**PAG1 (Proteasome subunit alpha type-3), Arabidopsis thaliana**

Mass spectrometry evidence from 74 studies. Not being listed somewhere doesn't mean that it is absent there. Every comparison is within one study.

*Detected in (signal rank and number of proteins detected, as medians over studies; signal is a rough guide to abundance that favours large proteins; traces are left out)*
* dry seed	no. 140 of 2800 (1 study)
* mature pollen	no. 180 of 3700 (1 study)
* leaf trichomes	no. 91 of 940 (1 study)
* embryo	no. 170 of 1900 (1 study)
* cell suspension culture	no. 330 of 4800 (1 study)
* root	no. 520 of 5700 (6 studies, 470 to 900)
* cultured cells	no. 440 of 3500 (3 studies, 320 to 470)
* leaf epidermis (Arabidopsis thaliana with Fusarium graminearum)	no. 490 of 3600 (1 study)
* leaf epidermis	no. 550 of 3700 (1 study)
* seedling	no. 590 of 3800 (19 studies, middle half 460 to 730)
* seed	no. 390 of 1400 (3 studies, 370 to 400)
* whole plant	no. 700 of 4600 (5 studies, 400 to 1200)
* rosette	no. 610 of 3100 (4 studies, 470 to 1000)
* shoot	no. 870 of 4400 (5 studies, 600 to 1200)
* leaf	no. 760 of 2500 (15 studies, middle half 640 to 850)
* seedling (Arabidopsis thaliana with Actinacidiphila bryophytorum)	no. 1000 of 2400 (1 study)
* seedling (Arabidopsis thaliana with Actinacidiphila cocklensis)	no. 1000 of 2400 (1 study)

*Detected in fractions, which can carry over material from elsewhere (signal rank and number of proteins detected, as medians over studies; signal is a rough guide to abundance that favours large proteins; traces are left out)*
* seed, polysomes	no. 350 of 5300 (1 study)
* hypocotyl, cytosol	no. 300 of 2900 (1 study)
* seed, monosomes	no. 500 of 6300 (1 study)
* leaf apoplast, apoplastic fluid	no. 370 of 1800 (1 study)
* inflorescence, nuclei-enriched extract	no. 510 of 3200 (1 study)
* leaf apoplast, apoplastic fluid (Arabidopsis thaliana with Albugo laibachii)	no. 470 of 2000 (1 study)
* leaf, membranes	no. 540 of 2600 (1 study)
* leaf apoplast, apoplastic fluid (Arabidopsis thaliana with Albugo candida)	no. 510 of 2000 (1 study)
* leaf, cell wall	no. 550 of 2300 (1 study)
* cell suspension culture, soluble fraction	no. 1200 of 6000 (1 study)

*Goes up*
* leaves of 28-day-old Arabidopsis thaliana plants | pNHP2 line vs wild type | 1.6× (n=3)
* roots of Arabidopsis thaliana seedlings | G. diazotrophicus PAL5 volatiles (21 days) vs no volatiles | 2.8× (n=3)
* seeds of Arabidopsis thaliana accession Cvi-0 vs seeds of Arabidopsis thaliana accession Col-0 | Cvi-0 vs Col-0, imbibed seeds, monosomal fraction | 2× (n=3)

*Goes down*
* leaves of hydroponically grown Arabidopsis thaliana Col-0 wild-type plants | cold (5 °C, 7 days) at low light vs 20 °C at standard light, both with dexamethasone | 2.4×
* rosettes of Arabidopsis thaliana plants | rve4/6/8 mutant vs wild type, both at ZT12 | 1.5× (n=4)

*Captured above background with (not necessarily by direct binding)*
* affinity purifications from Arabidopsis thaliana seedlings | PAG1 pull-down vs untagged Col-0 control, both without ATP | 520× (n=3)
* affinity purifications from Arabidopsis thaliana seedlings | RPT4a pull-down vs untagged Col-0 control, both without ATP | 32× (n=3)
* affinity purifications from Arabidopsis thaliana seedlings | RPT4b pull-down vs untagged Col-0 control, both without ATP | 19× (n=3)
* affinity purifications from Arabidopsis thaliana seedlings | PAG1 pull-down vs untagged Col-0 control, both with ATP | 280× (n=3)
* affinity purifications from Arabidopsis thaliana seedlings | RPT4a pull-down vs untagged Col-0 control, both with ATP | 130× (n=3)
* anti-HA immunoprecipitates from Arabidopsis thaliana seedlings | 3HA-FBW2 pull-down vs Col-0 control | quantified only in FBW2 bait (n=4)
* anti-HA immunoprecipitates from Arabidopsis thaliana seedlings | 3HA-FBW2 pull-down in ago1-27 mutant vs Col-0 control | quantified only in FBW2 in ago1-27 (n=4)
* anti-GFP pull-downs from Arabidopsis thaliana seedlings | GFP-FREE1 pull-down vs GFP alone | quantified only in GFP-FREE1 (n=3)
* anti-GFP pull-downs from 7-day-old Arabidopsis thaliana seedlings expressing AP-3β-GFP vs anti-GFP pull-downs from 7-day-old Arabidopsis thaliana seedlings expressing GFP | AP-3β-GFP pull-down vs GFP alone | quantified only in AP-3β-GFP (n=2)

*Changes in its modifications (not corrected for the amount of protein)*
* K240 ubiquitination (K-ε-GG) (O23715): 10-day-old Arabidopsis thaliana seedlings | dexamethasone (10 µM, 6 h, VND7 induction) vs mock, in VND7-VP16-GR line | 1.8× higher (n=4)